== PG 34:1 ==

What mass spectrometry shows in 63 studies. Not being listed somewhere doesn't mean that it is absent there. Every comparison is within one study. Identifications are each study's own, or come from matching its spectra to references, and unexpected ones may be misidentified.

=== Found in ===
• liver (Mus musculus)	7 studies
• blood plasma (Homo sapiens)	6 studies
• blood plasma (Mus musculus)	4 studies
• retina (Mus musculus)	3 studies
• sciatic nerve (Mus musculus)	3 studies
• heart (Mus musculus)	3 studies
• Huh-7 Lok cells (Homo sapiens)	2 studies
• kidney (Mus musculus)	2 studies
• skeletal muscle (Mus musculus)	2 studies
• eggs (Aedes albopictus)	1 study
• leaf (Arabidopsis thaliana)	1 study
• root (Arabidopsis thaliana)	1 study
• head (Drosophila melanogaster)	1 study
• MDA-MB-468 cells (Homo sapiens)	1 study
• white adipose tissue (Homo sapiens)	1 study
• Huh7 cells (Homo sapiens)	1 study
• blood serum (Homo sapiens)	1 study
• GSC 8-11 cells (Homo sapiens)	1 study
• pancreatic cyst fluid (Homo sapiens)	1 study
• skeletal muscle (Homo sapiens)	1 study
• muscle (Homo sapiens)	1 study
• liver (Homo sapiens)	1 study
• BT-549 cells (Homo sapiens)	1 study
• prostate (Homo sapiens)	1 study
• hepatocytes (Homo sapiens)	1 study
• umbilical cord blood plasma (Homo sapiens)	1 study
• cord blood plasma (Homo sapiens)	1 study
• brain organoids (Homo sapiens)	1 study
• Hep3B cells (Homo sapiens)	1 study
• HT-1080 cells (Homo sapiens)	1 study
• dorsal root ganglion (Mus musculus)	1 study
• epididymal adipose tissue (Mus musculus)	1 study
• cerebral cortex (Mus musculus)	1 study
• RAW264.7 cells (Mus musculus)	1 study
• entorhinal cortex (Mus musculus)	1 study
• primary visual cortex (Mus musculus)	1 study
• cortical neurons (Mus musculus)	1 study
• lung airways (Mus musculus)	1 study
• activated B cells (Mus musculus)	1 study
• CH12 cells (Mus musculus)	1 study
• Neuro2A cells (Mus musculus)	1 study
• heart ventricle (Mus musculus)	1 study
• feces (Mus musculus)	1 study
• CD8+ T cells (Mus musculus)	1 study
• distal colon (Rattus norvegicus)	1 study
• colon (Rattus norvegicus)	1 study
• intestinal neoplasm (Rattus norvegicus)	1 study
• cultured cells (Sinorhizobium meliloti)	1 study
• cultured cells (Streptococcus pyogenes)	1 study

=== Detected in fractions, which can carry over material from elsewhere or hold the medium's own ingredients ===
• corpus luteum, lipid droplets (Bos taurus)	1 study
• skeletal muscle, mitochondria (Homo sapiens)	1 study
• RAW264.7 cells, dense microsomes (Mus musculus)	1 study
• RAW264.7 cells, mitochondria (Mus musculus)	1 study
• RAW264.7 cells, nucleus (Mus musculus)	1 study
• RAW264.7 cells, plasma membrane (Mus musculus)	1 study
• skeletal muscle, mitochondria (Mus musculus)	1 study
• gastrocnemius muscle, mitochondria (Rattus norvegicus)	1 study
• kidney cortex, mitochondria (Rattus norvegicus)	1 study

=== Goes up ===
• delivery vs first trimester [maternal blood plasma from pregnant women]: 1.6-fold (n=56)
• FabT mutant vs wild type, grown in THY-Tween [Streptococcus pyogenes M28PF1 cultures in THY-Tween medium]: 4.9-fold (n=4)
• high-cellulose purified diet with 1.9% inulin vs low-fiber purified diet, both with anti-PD-1 [feces of female C57BL/6J mice bearing subcutaneous tumors]: 3-fold (n=6)

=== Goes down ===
• alkylglycerol diet vs standard chow, in dilated cardiomyopathy [blood plasma of 26-week-old female mice]: 1.9-fold (n=7)
• alkylglycerol diet vs standard chow, in non-transgenic mice [blood plasma of 26-week-old female mice]: 1.8-fold (n=11)
• alkylglycerol diet vs standard chow, in dilated cardiomyopathy [blood plasma of 26-week-old male mice]: 2.8-fold (n=8)
• MMV397264 vs DMSO [trophozoite-stage Plasmodium falciparum 3D7 parasites in cultured human red blood cells]: 1.6-fold (n=4)
• OSM-S-313 vs DMSO [trophozoite-stage Plasmodium falciparum 3D7 parasites in cultured human red blood cells]: 1.6-fold (n=4)
• 370 µM homocysteine for 8 h vs 100 µM methionine at 0 h [human MDA-MB-468 breast cancer cells]: 1.9-fold (n=3)
• 370 µM homocysteine for 24 h vs 100 µM methionine at 0 h [human MDA-MB-468 breast cancer cells]: 2.9-fold (n=4)
• 370 µM homocysteine for 48 h vs 100 µM methionine at 0 h [human MDA-MB-468 breast cancer cells]: 1.5-fold (n=4)
• 10 days after rotator cuff tear vs before tear [left supraspinatus muscle of rats]: 2.1-fold (n=5)

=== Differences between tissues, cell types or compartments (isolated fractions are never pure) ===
• cord blood vs first trimester maternal plasma [Homo sapiens]: 1.6-fold lower (n=44)